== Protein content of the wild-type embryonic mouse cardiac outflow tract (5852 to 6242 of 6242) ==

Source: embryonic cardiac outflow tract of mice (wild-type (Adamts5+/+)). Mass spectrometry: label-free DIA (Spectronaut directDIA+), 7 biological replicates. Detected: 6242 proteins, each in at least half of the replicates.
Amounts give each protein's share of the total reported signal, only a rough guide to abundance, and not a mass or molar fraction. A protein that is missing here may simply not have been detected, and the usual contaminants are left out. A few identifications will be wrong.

Mpp2 – MAGUK p55 subfamily member 2 [4.3 ppm]
Kdm4a – Lysine-specific demethylase 4A [4.3 ppm]
Tmem38a – Trimeric intracellular cation channel type A [4.3 ppm]
Dcaf5 – DDB1- and CUL4-associated factor 5 [4.3 ppm]
C2 – Complement C2 [4.3 ppm]
Apba3 – Amyloid-beta A4 precursor protein-binding family A member 3 [4.3 ppm, found in 4 of 7]
Entpd6 – Ectonucleoside triphosphate diphosphohydrolase 6 [4.3 ppm]
Cpne5 – Copine-5 [4.3 ppm, found in 6 of 7]
Them4 – Acyl-coenzyme A thioesterase THEM4 [4.3 ppm]
Znf532 – Zinc finger protein 532 [4.3 ppm]
Bmx – Cytoplasmic tyrosine-protein kinase BMX [4.3 ppm]
Taf6l – TAF6-like RNA polymerase II p300/CBP-associated factor-associated factor 65 kDa subunit 6L [4.3 ppm]
Map2k3 – Dual specificity mitogen-activated protein kinase kinase 3 [4.2 ppm]
Epha7 – Ephrin type-A receptor 7 [4.2 ppm]
Nrp2 – Neuropilin-2 [4.2 ppm]
Cdan1 – Codanin-1 [4.2 ppm]
Stk10 – Serine/threonine-protein kinase 10 [4.2 ppm]
Pank1 – Pantothenate kinase 1 [4.2 ppm]
Ckap2 – Cytoskeleton-associated protein 2 [4.2 ppm]
Ephb2 – Ephrin type-B receptor 2 [4.2 ppm]
Rbl1 – Retinoblastoma-like protein 1 [4.2 ppm]
Siae – Sialate O-acetylesterase [4.2 ppm]
Eif1ad – Probable RNA-binding protein EIF1AD [4.2 ppm]
Bcl2l11 – Bcl-2-like protein 11 [4.2 ppm]
Scoc – Short coiled-coil protein [4.2 ppm]
Znf800 – Zinc finger protein 800 [4.2 ppm]
Dmxl1 – DmX-like protein 1 [4.2 ppm]
Gla – Alpha-galactosidase A [4.2 ppm]
Trmt61a – tRNA (adenine(58)-N(1))-methyltransferase catalytic subunit TRMT61A [4.1 ppm]
Ppfibp2 – Liprin-beta-2 [4.1 ppm]
Zfyve1 – Zinc finger FYVE domain-containing protein 1 [4.1 ppm, found in 6 of 7]
Ssna1 – Microtubule nucleation factor SSNA1 [4.1 ppm]
Fbxo4 – F-box only protein 4 [4.1 ppm, found in 6 of 7]
Ncapd3 – Condensin-2 complex subunit D3 [4.1 ppm]
Asap1 – Arf-GAP with SH3 domain, ANK repeat and PH domain-containing protein 1 [4.1 ppm]
Rpia – Ribose-5-phosphate isomerase [4.1 ppm, found in 6 of 7]
Prpf40b – Pre-mRNA-processing factor 40 homolog B [4.1 ppm]
Crbn – Protein cereblon [4.1 ppm, found in 4 of 7]
Tdrd7 – Tudor domain-containing protein 7 [4.1 ppm]
Sparcl1 – SPARC-like protein 1 [4.1 ppm, found in 5 of 7]
Tle5 – TLE family member 5 [4.1 ppm, found in 5 of 7]
Pomgnt1 – Protein O-linked-mannose beta-1,2-N-acetylglucosaminyltransferase 1 [4.1 ppm]
Sash1 – SAM and SH3 domain-containing protein 1 [4.1 ppm]
Znf592 – Zinc finger protein 592 [4.1 ppm]
Thap4 – Peroxynitrite isomerase THAP4 [4.1 ppm, found in 6 of 7]
Dtna – Dystrobrevin alpha [4.1 ppm]
Wdr44 – WD repeat-containing protein 44 [4.1 ppm]
Dph1 – 2-(3-amino-3-carboxypropyl)histidine synthase subunit 1 [4.1 ppm]
Tpbg – Trophoblast glycoprotein [4 ppm]
Myo7a – Unconventional myosin-VIIa [4 ppm, found in 5 of 7]
Glce – D-glucuronyl C5-epimerase [4 ppm]
Abhd6 – Monoacylglycerol lipase ABHD6 [4 ppm]
Tnip1 – TNFAIP3-interacting protein 1 [4 ppm]
Bltp2 – Bridge-like lipid transfer protein family member 2 [4 ppm]
Bsdc1 – BSD domain-containing protein 1 [4 ppm]
Foxp4 – Forkhead box protein P4 [4 ppm]
Srgap1 – SLIT-ROBO Rho GTPase-activating protein 1 [4 ppm]
Gxylt1 – Glucoside xylosyltransferase 1 [4 ppm]
Efr3b – Protein EFR3 homolog B [4 ppm]
Polr1a – DNA-directed RNA polymerase I subunit RPA1 [4 ppm]
Gna12 – Guanine nucleotide-binding protein subunit alpha-12 [4 ppm]
Tek – Angiopoietin-1 receptor [4 ppm, found in 6 of 7]
Prodh – Proline dehydrogenase 1, mitochondrial [4 ppm]
Scly – Selenocysteine lyase [4 ppm]
Nudt19 – Acyl-coenzyme A diphosphatase NUDT19 [3.9 ppm]
Il6st – Interleukin-6 receptor subunit beta [3.9 ppm]
Epb41l5 – Band 4.1-like protein 5 [3.9 ppm]
Fem1b – Protein fem-1 homolog B [3.9 ppm]
Slc12a9 – Solute carrier family 12 member 9 [3.9 ppm]
Dgke – Diacylglycerol kinase epsilon [3.9 ppm]
Parl – Presenilin-associated rhomboid-like protein, mitochondrial [3.9 ppm]
Tcf20 – Transcription factor 20 [3.9 ppm, found in 6 of 7]
Suv39h1 – Histone-lysine N-methyltransferase SUV39H1 [3.9 ppm, found in 5 of 7]
Sirt4 – NAD-dependent protein lipoamidase sirtuin-4, mitochondrial [3.9 ppm]
Zdhhc5 – Palmitoyltransferase ZDHHC5 [3.9 ppm]
Zkscan3 – Zinc finger protein with KRAB and SCAN domains 3 [3.8 ppm]
Smpd1 – Sphingomyelin phosphodiesterase [3.8 ppm]
Prss35 – Inactive serine protease 35 [3.8 ppm]
Vangl1 – Vang-like protein 1 [3.8 ppm]
Acy3 – N-acyl-aromatic-L-amino acid amidohydrolase (carboxylate-forming) [3.8 ppm, found in 4 of 7]
Alkbh7 – Alpha-ketoglutarate-dependent dioxygenase alkB homolog 7, mitochondrial [3.8 ppm]
Hps5 – BLOC-2 complex member HPS5 [3.8 ppm]
Olfml2a – Olfactomedin-like protein 2A [3.8 ppm, found in 5 of 7]
Zzz3 – ZZ-type zinc finger-containing protein 3 [3.8 ppm, found in 6 of 7]
Plekho1 – Pleckstrin homology domain-containing family O member 1 [3.8 ppm]
Helb – DNA helicase B [3.8 ppm]
Rsrp1 – Arginine/serine-rich protein 1 [3.8 ppm, found in 5 of 7]
Vps50 – Syndetin [3.8 ppm]
Ddx52 – Probable ATP-dependent RNA helicase DDX52 [3.8 ppm, found in 6 of 7]
Smg5 – Nonsense-mediated mRNA decay factor SMG5 [3.8 ppm]
Pign – GPI ethanolamine phosphate transferase 1 [3.8 ppm]
Kif16b – Kinesin-like protein KIF16B [3.8 ppm, found in 5 of 7]
Mpp7 – MAGUK p55 subfamily member 7 [3.7 ppm]
Hmgn3 – High mobility group nucleosome-binding domain-containing protein 3 [3.7 ppm, found in 6 of 7]
Mettl6 – tRNA N(3)-cytidine methyltransferase METTL6 [3.7 ppm]
Ears2 – Nondiscriminating glutamyl-tRNA synthetase EARS2, mitochondrial [3.7 ppm]
Ctsf – Cathepsin F [3.7 ppm]
Fbxo6 – F-box only protein 6 [3.7 ppm]
Spout1 – 28S rRNA (uridine-N(3))-methyltransferase [3.7 ppm]
Fam135a – Protein FAM135A [3.7 ppm]
Phf21a – PHD finger protein 21A [3.7 ppm]
Arhgap23 – Rho GTPase-activating protein 23 [3.7 ppm, found in 6 of 7]
Irak1 – Interleukin-1 receptor-associated kinase 1 [3.7 ppm]
Cacnb2 – Voltage-dependent L-type calcium channel subunit beta-2 [3.7 ppm]
Trim24 – Transcription intermediary factor 1-alpha [3.7 ppm]
Q9CYI0 – Protein Njmu-R1 [3.7 ppm]
Six5 – Homeobox protein SIX5 [3.6 ppm]
Dtnbp1 – Dysbindin [3.6 ppm]
Wtip – Wilms tumor protein 1-interacting protein [3.6 ppm]
Tnk2 – Activated CDC42 kinase 1 [3.6 ppm, found in 6 of 7]
Znf787 – Zinc finger protein 787 [3.6 ppm]
Atat1 – Alpha-tubulin N-acetyltransferase 1 [3.6 ppm]
Sh2d4a – SH2 domain-containing protein 4A [3.6 ppm]
Med27 – Mediator of RNA polymerase II transcription subunit 27 [3.5 ppm]
Tubgcp5 – Gamma-tubulin complex component 5 [3.5 ppm]
Paxip1 – PAX-interacting protein 1 [3.5 ppm]
Bcor – BCL-6 corepressor [3.5 ppm, found in 6 of 7]
Apbb1 – Amyloid beta precursor protein binding family B member 1 [3.5 ppm]
Ilrun – Protein ILRUN [3.4 ppm]
Slc38a1 – Sodium-coupled neutral amino acid symporter 1 [3.4 ppm, found in 5 of 7]
Rassf2 – Ras association domain-containing protein 2 [3.4 ppm, found in 6 of 7]
Pias4 – E3 SUMO-protein ligase PIAS4 [3.4 ppm]
Timp2 – Metalloproteinase inhibitor 2 [3.4 ppm, found in 5 of 7]
Mrpl10 – Large ribosomal subunit protein uL10m [3.4 ppm]
Fgf13 – Fibroblast growth factor 13 [3.4 ppm, found in 6 of 7]
Vps13a – Intermembrane lipid transfer protein VPS13A [3.4 ppm]
Clcn6 – H(+)/Cl(-) exchange transporter 6 [3.4 ppm]
Mphosph10 – U3 small nucleolar ribonucleoprotein protein MPP10 [3.4 ppm]
Ckap2l – Cytoskeleton-associated protein 2-like [3.4 ppm, found in 6 of 7]
Tnik – Traf2 and NCK-interacting protein kinase [3.4 ppm]
Sbf2 – Myotubularin-related protein 13 [3.4 ppm, found in 6 of 7]
Pomgnt2 – Protein O-linked-mannose beta-1,4-N-acetylglucosaminyltransferase 2 [3.4 ppm, found in 5 of 7]
Miga2 – Mitoguardin 2 [3.4 ppm]
Grpel2 – GrpE protein homolog 2, mitochondrial [3.3 ppm]
Ajuba – LIM domain-containing protein ajuba [3.3 ppm]
Naa16 – N-alpha-acetyltransferase 16, NatA auxiliary subunit [3.3 ppm]
Rfxap – Regulatory factor X-associated protein [3.3 ppm]
Bmper – BMP-binding endothelial regulator protein [3.3 ppm]
Tfpt – TCF3 fusion partner homolog [3.3 ppm]
Qsox2 – Sulfhydryl oxidase 2 [3.3 ppm]
Znf280d – Zinc finger protein 280D [3.2 ppm]
Ddx31 – ATP-dependent DNA helicase DDX31 [3.2 ppm]
Kif1c – Kinesin-like protein KIF1C [3.2 ppm]
Uxt – Protein UXT [3.2 ppm]
Phka1 – Phosphorylase b kinase regulatory subunit alpha, skeletal muscle isoform [3.2 ppm]
Chkb – Choline/ethanolamine kinase [3.2 ppm]
Rbm12b2 – RNA-binding protein 12B-B [3.2 ppm]
Arhgap21 – Rho GTPase-activating protein 21 [3.2 ppm]
Pacc1 – Proton-activated chloride channel [3.2 ppm]
Cd82 – CD82 antigen [3.2 ppm]
Lrrc41 – Leucine-rich repeat-containing protein 41 [3.2 ppm]
Fra10ac1 – Protein FRA10AC1 homolog [3.2 ppm, found in 5 of 7]
Atrip – ATR-interacting protein [3.2 ppm]
Pole2 – DNA polymerase epsilon subunit 2 [3.1 ppm, found in 6 of 7]
Mpv17 – Mitochondrial inner membrane protein Mpv17 [3.1 ppm]
Plekhm2 – Pleckstrin homology domain-containing family M member 2 [3.1 ppm]
Rgl2 – Ral guanine nucleotide dissociation stimulator-like 2 [3.1 ppm]
Phax – Phosphorylated adapter RNA export protein [3.1 ppm]
Kif21a – Kinesin-like protein KIF21A [3.1 ppm]
Dync2h1 – Cytoplasmic dynein 2 heavy chain 1 [3.1 ppm]
Klhl42 – Kelch-like protein 42 [3.1 ppm]
Osbpl10 – Oxysterol-binding protein-related protein 10 [3.1 ppm]
Fastkd5 – FAST kinase domain-containing protein 5, mitochondrial [3.1 ppm]
Tmem119 – Transmembrane protein 119 [3.1 ppm, found in 5 of 7]
Baz1a – Bromodomain adjacent to zinc finger domain protein 1A [3.1 ppm]
Med4 – Mediator of RNA polymerase II transcription subunit 4 [3.1 ppm]
Cdk5rap2 – CDK5 regulatory subunit-associated protein 2 [3.1 ppm]
Isg20l2 – Interferon-stimulated 20 kDa exonuclease-like 2 [3.1 ppm]
Mettl15 – 12S rRNA N(4)-cytidine methyltransferase METTL15 [3 ppm]
Creb5 – Cyclic AMP-responsive element-binding protein 5 [3 ppm, found in 5 of 7]
Fbxo38 – F-box only protein 38 [3 ppm, found in 5 of 7]
Tpk1 – Thiamine pyrophosphokinase 1 [3 ppm]
Selenoi – Ethanolaminephosphotransferase 1 [3 ppm]
Gtse1 – G2 and S phase-expressed protein 1 [3 ppm]
Tlcd1 – TLC domain-containing protein 1 [3 ppm, found in 4 of 7]
Ankrd52 – Serine/threonine-protein phosphatase 6 regulatory ankyrin repeat subunit C [3 ppm]
Spice1 – Spindle and centriole-associated protein 1 [3 ppm]
Cab39l – Calcium-binding protein 39-like [3 ppm]
Atp9a – Probable phospholipid-transporting ATPase IIA [3 ppm]
Cep63 – Centrosomal protein of 63 kDa [3 ppm]
Pan2 – PAN2-PAN3 deadenylation complex catalytic subunit Pan2 [3 ppm]
Lztr1 – Leucine-zipper-like transcriptional regulator 1 [3 ppm]
Trim12a – Tripartite motif-containing protein 12A [2.9 ppm]
Slc33a1 – Acetyl-coenzyme A transporter 1 [2.9 ppm]
Trpm7 – Transient receptor potential cation channel subfamily M member 7 [2.9 ppm]
Tacc3 – Transforming acidic coiled-coil-containing protein 3 [2.9 ppm]
Cog8 – Conserved oligomeric Golgi complex subunit 8 [2.9 ppm]
Yju2 – Splicing factor YJU2 [2.9 ppm]
Narf – Nuclear prelamin A recognition factor [2.9 ppm]
Med19 – Mediator of RNA polymerase II transcription subunit 19 [2.9 ppm]
Fhip2b – FHF complex subunit HOOK-interacting protein 2B [2.9 ppm]
Ino80 – Chromatin-remodeling ATPase INO80 [2.9 ppm]
Cntrob – Centrobin [2.9 ppm]
Fam185a – Protein FAM185A [2.9 ppm]
Topbp1 – DNA topoisomerase 2-binding protein 1 [2.9 ppm, found in 6 of 7]
Zdhhc13 – Palmitoyltransferase ZDHHC13 [2.8 ppm]
Ppp1r37 – Protein phosphatase 1 regulatory subunit 37 [2.8 ppm]
Mrpl35 – Large ribosomal subunit protein bL35m [2.8 ppm, found in 5 of 7]
Bend3 – BEN domain-containing protein 3 [2.8 ppm]
Apc – Adenomatous polyposis coli protein [2.8 ppm]
Epc1 – Enhancer of polycomb homolog 1 [2.8 ppm]
Mtcl1 – Microtubule cross-linking factor 1 [2.8 ppm, found in 5 of 7]
Msi1 – RNA-binding protein Musashi homolog 1 [2.8 ppm, found in 6 of 7]
Pcnx3 – Pecanex-like protein 3 [2.8 ppm]
Pdp1 – [Pyruvate dehydrogenase [acetyl-transferring]]-phosphatase 1, mitochondrial [2.8 ppm]
COA4 – Cytochrome c oxidase assembly factor 4 homolog, mitochondrial [2.8 ppm, found in 6 of 7]
Rnase4 – Ribonuclease 4 [2.8 ppm]
Ube3b – Ubiquitin-protein ligase E3B [2.8 ppm, found in 6 of 7]
Uck2 – Uridine-cytidine kinase 2 [2.8 ppm, found in 5 of 7]
Zfyve19 – Abscission/NoCut checkpoint regulator [2.8 ppm, found in 6 of 7]
Asb2 – Ankyrin repeat and SOCS box protein 2 [2.7 ppm]
Rcor3 – REST corepressor 3 [2.7 ppm]
Gle1 – mRNA export factor GLE1 [2.7 ppm]
Fn3k – Fructosamine-3-kinase [2.7 ppm]
Tmem176b – Transmembrane protein 176B [2.7 ppm]
Pgap3 – GPI-specific phospholipase A2-like PGAP3 [2.7 ppm, found in 5 of 7]
Galnt16 – Polypeptide N-acetylgalactosaminyltransferase 16 [2.7 ppm, found in 6 of 7]
Phkg2 – Phosphorylase b kinase gamma catalytic chain, liver/testis isoform [2.7 ppm]
Sec11c – Signal peptidase complex catalytic subunit SEC11C [2.7 ppm]
Senp6 – Sentrin-specific protease 6 [2.7 ppm, found in 5 of 7]
S100a9 – Protein S100-A9 [2.7 ppm, found in 5 of 7]
Evi5 – Ecotropic viral integration site 5 protein [2.7 ppm]
Nr2c2ap – Nuclear receptor 2C2-associated protein [2.6 ppm]
Diaph3 – Protein diaphanous homolog 3 [2.6 ppm, found in 6 of 7]
Samd1 – Sterile alpha motif domain-containing protein 1 [2.6 ppm, found in 5 of 7]
Mid1 – E3 ubiquitin-protein ligase Midline-1 [2.6 ppm]
Rbm45 – RNA-binding protein 45 [2.6 ppm]
Afg1l – AFG1-like ATPase [2.6 ppm]
Pdzrn3 – E3 ubiquitin-protein ligase PDZRN3 [2.6 ppm, found in 5 of 7]
Ammecr1l – AMMECR1-like protein [2.5 ppm]
Kyat3 – Kynurenine--oxoglutarate transaminase 3 [2.5 ppm]
Gtpbp6 – Putative GTP-binding protein 6 [2.5 ppm]
Marf1 – Meiosis regulator and mRNA stability factor 1 [2.5 ppm, found in 4 of 7]
Prune2 – Protein prune homolog 2 [2.5 ppm, found in 6 of 7]
Nckipsd – NCK-interacting protein with SH3 domain [2.5 ppm]
Brd9 – Bromodomain-containing protein 9 [2.5 ppm]
Plekhm1 – Pleckstrin homology domain-containing family M member 1 [2.4 ppm]
Cdk12 – Cyclin-dependent kinase 12 [2.4 ppm]
Ldlrap1 – Low density lipoprotein receptor adapter protein 1 [2.4 ppm]
Cdk2ap1 – Cyclin-dependent kinase 2-associated protein 1 [2.4 ppm]
Pcif1 – mRNA (2'-O-methyladenosine-N(6)-)-methyltransferase [2.4 ppm, found in 5 of 7]
Nemp1 – Nuclear envelope integral membrane protein 1 [2.4 ppm, found in 4 of 7]
Atp13a3 – Polyamine-transporting ATPase 13A3 [2.4 ppm]
Tcp11l1 – T-complex protein 11-like protein 1 [2.3 ppm, found in 6 of 7]
Cercam – Inactive glycosyltransferase 25 family member 3 [2.3 ppm]
Sh2d3c – SH2 domain-containing protein 3C [2.3 ppm]
Rsbn1 – Lysine-specific demethylase 9 [2.3 ppm]
Dstyk – Dual serine/threonine and tyrosine protein kinase [2.3 ppm, found in 6 of 7]
Atg16l1 – Autophagy-related protein 16-1 [2.3 ppm, found in 6 of 7]
Ric1 – Guanine nucleotide exchange factor subunit RIC1 [2.3 ppm]
Asb4 – Ankyrin repeat and SOCS box protein 4 [2.3 ppm]
Slc25a17 – Peroxisomal membrane protein PMP34 [2.3 ppm]
Crym – Ketimine reductase mu-crystallin [2.3 ppm, found in 6 of 7]
Sphk2 – Sphingosine kinase 2 [2.3 ppm]
Gpr89 – Golgi pH regulator [2.3 ppm]
Ambra1 – Activating molecule in BECN1-regulated autophagy protein 1 [2.3 ppm, found in 5 of 7]
Agap3 – Arf-GAP with GTPase, ANK repeat and PH domain-containing protein 3 [2.2 ppm]
Epha4 – Ephrin type-A receptor 4 [2.2 ppm, found in 6 of 7]
Exoc6b – Exocyst complex component 6B [2.2 ppm, found in 6 of 7]
Cep135 – Centrosomal protein of 135 kDa [2.2 ppm]
Igfbp7 – Insulin-like growth factor-binding protein 7 [2.2 ppm]
Nek3 – Serine/threonine-protein kinase Nek3 [2.2 ppm]
Zbed6 – Zinc finger BED domain-containing protein 6 [2.2 ppm]
Dolpp1 – Dolichyldiphosphatase 1 [2.2 ppm]
Spag17 – Sperm-associated antigen 17 [2.1 ppm]
Shq1 – Protein SHQ1 homolog [2.1 ppm, found in 6 of 7]
Znf346 – Zinc finger protein 346 [2.1 ppm, found in 5 of 7]
Sc5d – Lathosterol oxidase [2.1 ppm, found in 5 of 7]
Flt1 – Vascular endothelial growth factor receptor 1 [2.1 ppm, found in 6 of 7]
Mms22l – Protein MMS22-like [2 ppm]
Cyp2s1 – Cytochrome P450 2S1 [2 ppm]
Tubgcp6 – Gamma-tubulin complex component 6 [2 ppm]
Aftph – Aftiphilin [2 ppm, found in 6 of 7]
Lrp6 – Low-density lipoprotein receptor-related protein 6 [2 ppm]
Ttyh3 – Protein tweety homolog 3 [2 ppm]
Rab3d – Ras-related protein Rab-3D [2 ppm, found in 6 of 7]
Lrp2 – Low-density lipoprotein receptor-related protein 2 [2 ppm]
Sufu – Suppressor of fused homolog [1.9 ppm]
Gcat – 2-amino-3-ketobutyrate coenzyme A ligase, mitochondrial [1.9 ppm]
Aurka – Aurora kinase A [1.9 ppm, found in 5 of 7]
Mtmr14 – Phosphatidylinositol-3,5-bisphosphate 3-phosphatase MTMR14 [1.9 ppm]
Otub2 – Ubiquitin thioesterase OTUB2 [1.9 ppm, found in 6 of 7]
Cdk5rap1 – Mitochondrial tRNA methylthiotransferase CDK5RAP1 [1.9 ppm, found in 5 of 7]
Tmem177 – Transmembrane protein 177 [1.9 ppm, found in 5 of 7]
Prrx2 – Paired mesoderm homeobox protein 2 [1.9 ppm, found in 6 of 7]
Zkscan1 – Zinc finger protein with KRAB and SCAN domains 1 [1.8 ppm]
Chd1l – Chromodomain-helicase-DNA-binding protein 1-like [1.8 ppm]
Prmt9 – Protein arginine N-methyltransferase 9 [1.8 ppm, found in 6 of 7]
Rpusd4 – Pseudouridylate synthase RPUSD4, mitochondrial [1.8 ppm, found in 6 of 7]
Rexo4 – RNA exonuclease 4 [1.8 ppm, found in 4 of 7]
Cradd – Death domain-containing protein CRADD [1.8 ppm]
Tnni2 – Troponin I, fast skeletal muscle [1.8 ppm, found in 6 of 7]
Rreb1 – Ras-responsive element-binding protein 1 [1.8 ppm, found in 6 of 7]
Ehhadh – Peroxisomal bifunctional enzyme [1.7 ppm]
Ttk – Dual specificity protein kinase TTK [1.7 ppm, found in 6 of 7]
Bok – Bcl-2-related ovarian killer protein [1.7 ppm]
Daglb – Diacylglycerol lipase-beta [1.7 ppm]
Gtpbp3 – 5-taurinomethyluridine-[tRNA] synthase subunit GTPB3, mitochondrial [1.7 ppm, found in 5 of 7]
Rictor – Rapamycin-insensitive companion of mTOR [1.7 ppm]
Nsmce2 – E3 SUMO-protein ligase NSE2 [1.6 ppm]
Ap5b1 – AP-5 complex subunit beta-1 [1.6 ppm]
Snx21 – Sorting nexin-21 [1.6 ppm]
Rhobtb3 – Rho-related BTB domain-containing protein 3 [1.6 ppm, found in 6 of 7]
Mrs2 – Magnesium transporter MRS2 homolog, mitochondrial [1.6 ppm]
Gpn1 – GPN-loop GTPase 1 [1.6 ppm, found in 6 of 7]
Prkar1b – cAMP-dependent protein kinase type I-beta regulatory subunit [1.6 ppm, found in 5 of 7]
Ercc4 – DNA repair endonuclease XPF [1.5 ppm, found in 6 of 7]
Wdr35 – WD repeat-containing protein 35 [1.5 ppm]
Jag1 – Protein jagged-1 [1.5 ppm]
Dnajc21 – DnaJ homolog subfamily C member 21 [1.5 ppm, found in 5 of 7]
Mto1 – 5-taurinomethyluridine-[tRNA] synthase subunit MTO1, mitochondrial [1.5 ppm]
Polr1f – DNA-directed RNA polymerase I subunit RPA43 [1.5 ppm]
Rmc1 – Regulator of MON1-CCZ1 complex [1.5 ppm]
Zbtb14 – Zinc finger and BTB domain-containing protein 14 [1.5 ppm, found in 6 of 7]
Znhit6 – Box C/D snoRNA protein 1 [1.5 ppm, found in 4 of 7]
Zdhhc21 – Palmitoyltransferase ZDHHC21 [1.5 ppm]
Zbtb44 – Zinc finger and BTB domain-containing protein 44 [1.4 ppm]
Art3 – Ecto-ADP-ribosyltransferase 3 [1.4 ppm, found in 5 of 7]
Kcnh2 – Voltage-gated inwardly rectifying potassium channel KCNH2 [1.4 ppm, found in 5 of 7]
Klhdc8b – Kelch domain-containing protein 8B [1.4 ppm]
Chd7 – Chromodomain-helicase-DNA-binding protein 7 [1.4 ppm, found in 4 of 7]
Prex1 – Phosphatidylinositol 3,4,5-trisphosphate-dependent Rac exchanger 1 protein [1.4 ppm, found in 6 of 7]
Zyg11b – Protein zyg-11 homolog B [1.4 ppm, found in 6 of 7]
Utp23 – rRNA-processing protein UTP23 homolog [1.4 ppm, found in 5 of 7]
Kat8 – Histone acetyltransferase KAT8 [1.4 ppm, found in 4 of 7]
Stard3 – StAR-related lipid transfer protein 3 [1.4 ppm, found in 5 of 7]
Wrap53 – Telomerase Cajal body protein 1 [1.3 ppm, found in 6 of 7]
Tmem242 – Transmembrane protein 242 [1.3 ppm]
Tpgs1 – Tubulin polyglutamylase complex subunit 1 [1.3 ppm]
Cep170b – Centrosomal protein of 170 kDa protein B [1.3 ppm, found in 4 of 7]
Pusl1 – tRNA pseudouridine synthase-like 1 [1.3 ppm]
Galns – N-acetylgalactosamine-6-sulfatase [1.3 ppm]
Fli1 – Friend leukemia integration 1 transcription factor [1.3 ppm, found in 6 of 7]
Pomp – Proteasome maturation protein [1.3 ppm]
Fuca2 – Plasma alpha-L-fucosidase [1.3 ppm, found in 6 of 7]
Poc5 – Centrosomal protein POC5 [1.3 ppm]
Tpcn1 – Two pore calcium channel protein 1 [1.2 ppm, found in 4 of 7]
Rce1 – CAAX prenyl protease 2 [1.2 ppm]
Ppfia3 – Liprin-alpha-3 [1.2 ppm, found in 5 of 7]
Dnajc25 – DnaJ homolog subfamily C member 25 [1.2 ppm, found in 4 of 7]
Kif3b – Kinesin-like protein KIF3B [1.2 ppm]
Kri1 – Protein KRI1 homolog [1.2 ppm, found in 6 of 7]
Fam221a – Protein FAM221A [1.2 ppm, found in 5 of 7]
Arl14ep – ARL14 effector protein [1.2 ppm, found in 5 of 7]
Ubxn2a – UBX domain-containing protein 2A [1.2 ppm]
Tenm3 – Teneurin-3 [1.1 ppm]
Itih1 – Inter-alpha-trypsin inhibitor heavy chain H1 [1.1 ppm, found in 6 of 7]
Med28 – Mediator of RNA polymerase II transcription subunit 28 [1.1 ppm, found in 4 of 7]
Wdr41 – WD repeat-containing protein 41 [1.1 ppm, found in 5 of 7]
Atr – Serine/threonine-protein kinase ATR [1.1 ppm, found in 5 of 7]
Naaa – N-acylethanolamine-hydrolyzing acid amidase [1 ppm, found in 4 of 7]
Dus2 – tRNA-dihydrouridine(20) synthase [NAD(P)+]-like [1 ppm]
Shprh – E3 ubiquitin-protein ligase SHPRH [1 ppm]
Il16 – Pro-interleukin-16 [1 ppm, found in 5 of 7]
Znf516 – Zinc finger protein 516 [1 ppm, found in 4 of 7]
Taf2 – Transcription initiation factor TFIID subunit 2 [1 ppm, found in 5 of 7]
Orc2 – Origin recognition complex subunit 2 [0.99 ppm, found in 4 of 7]
Mterf2 – Transcription termination factor 2, mitochondrial [0.98 ppm]
Lzts2 – Leucine zipper putative tumor suppressor 2 [0.97 ppm, found in 5 of 7]
Ap4b1 – AP-4 complex subunit beta-1 [0.94 ppm]
Accs – 1-aminocyclopropane-1-carboxylate synthase-like protein 1 [0.85 ppm]
Tie1 – Tyrosine-protein kinase receptor Tie-1 [0.84 ppm, found in 6 of 7]
Kit – Mast/stem cell growth factor receptor Kit [0.82 ppm]
Dhx32 – Putative pre-mRNA-splicing factor ATP-dependent RNA helicase DHX32 [0.82 ppm, found in 6 of 7]
Fanci – Fanconi anemia group I protein homolog [0.82 ppm, found in 6 of 7]
Rab27b – Ras-related protein Rab-27B [0.81 ppm, found in 5 of 7]
Ccdc69 – Coiled-coil domain-containing protein 69 [0.74 ppm, found in 6 of 7]
Heatr6 – HEAT repeat-containing protein 6 [0.73 ppm, found in 4 of 7]
Il1rap – Interleukin-1 receptor accessory protein [0.73 ppm, found in 4 of 7]
Sqle – Squalene monooxygenase [0.69 ppm, found in 4 of 7]
Gatc – Glutamyl-tRNA(Gln) amidotransferase subunit C, mitochondrial [0.68 ppm, found in 5 of 7]
Sirt3 – NAD-dependent protein deacetylase sirtuin-3 [0.67 ppm]
Gmnn – Geminin [0.66 ppm]
Paat – ATPase PAAT [0.6 ppm, found in 4 of 7]
Exd2 – Exonuclease 3'-5' domain-containing protein 2 [0.57 ppm, found in 6 of 7]
Slc12a6 – Solute carrier family 12 member 6 [0.53 ppm, found in 4 of 7]
Dph5 – Diphthine methyl ester synthase [0.53 ppm, found in 4 of 7]
Vav2 – Guanine nucleotide exchange factor VAV2 [0.48 ppm]
Phc1 – Polyhomeotic-like protein 1 [0.47 ppm, found in 5 of 7]
Pex1 – Peroxisomal ATPase PEX1 [0.39 ppm]
Rit1 – GTP-binding protein Rit1 [0.38 ppm, found in 5 of 7]
Brat1 – Integrator complex assembly factor BRAT1 [0.33 ppm, found in 5 of 7]
Scyl3 – Protein-associating with the carboxyl-terminal domain of ezrin [0.3 ppm]
Ss18 – Protein SSXT [0.26 ppm, found in 5 of 7]
Ndor1 – NADPH-dependent diflavin oxidoreductase 1 [0.24 ppm, found in 4 of 7]
Espl1 – Separin [0.18 ppm, found in 4 of 7]
Rttn – Rotatin [0.17 ppm, found in 5 of 7]
Gtf2h3 – General transcription factor IIH subunit 3 [0.17 ppm, found in 5 of 7]
Sgf29 – SAGA-associated factor 29 [0.11 ppm, found in 6 of 7]
Vps13b – Intermembrane lipid transfer protein VPS13B [0.078 ppm, found in 5 of 7]
Entpd4 – Ectonucleoside triphosphate diphosphohydrolase 4 [0.049 ppm, found in 4 of 7]